Nuclease-resistant hnRNP R partners in cultured mouse embryonic spinal motoneurons: anti-hnRNP R versus control IgG pull-down with Benzonase

Embryonic mouse spinal motoneurons, enriched by p75NTR panning and cultured with BDNF, were lysed, and hnRNP R was immunoprecipitated with an antibody against its C-terminus, with control IgG as background. The beads were washed with Benzonase, a nuclease that digests both DNA and RNA, so that partners held only through nucleic acids are lost. hnRNP R is an RNA-binding protein with a full-length isoform and a shorter one lacking the N-terminal acidic domain.

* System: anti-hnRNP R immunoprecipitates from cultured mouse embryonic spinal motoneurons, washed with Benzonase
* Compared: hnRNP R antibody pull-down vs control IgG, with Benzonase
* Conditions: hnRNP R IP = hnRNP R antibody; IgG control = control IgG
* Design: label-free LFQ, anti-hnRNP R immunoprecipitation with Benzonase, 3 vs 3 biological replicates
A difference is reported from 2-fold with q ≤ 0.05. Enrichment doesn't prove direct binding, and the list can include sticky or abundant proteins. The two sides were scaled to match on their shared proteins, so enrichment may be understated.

Of 397 proteins compared, 3 were enriched.

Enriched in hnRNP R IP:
Hnrnpr (Heterogeneous nuclear ribonucleoprotein Q) [Q3U8W9]: 180x, 3/3 agree, q=4e-05; Ybx1 (Y-box-binding protein 1) [P62960]: 6.7x, 3/3 agree, q=0.001; H1-5 (Histone H1.5) [P43276]: 3.4x, 3/3 agree, q=0.04.

After nuclease treatment, proteins still enriched include the bait hnRNP R itself, Y-box-binding protein 1 (Yb1) and linker histone H1.5. This suggests that Yb1 binds hnRNP R directly or through protein contacts rather than only via shared RNA.